**calb2b Calretinin, Danio rerio [F1QUS0]**

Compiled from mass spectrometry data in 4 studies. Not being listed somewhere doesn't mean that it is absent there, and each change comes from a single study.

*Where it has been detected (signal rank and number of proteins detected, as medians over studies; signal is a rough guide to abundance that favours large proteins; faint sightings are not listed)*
larva: rank 250 of 6000 (1 study)
eye: rank 430 of 2700 (1 study)
larval trunk: rank 930 of 5700 (1 study)
embryo: rank 1000 of 1500 (1 study)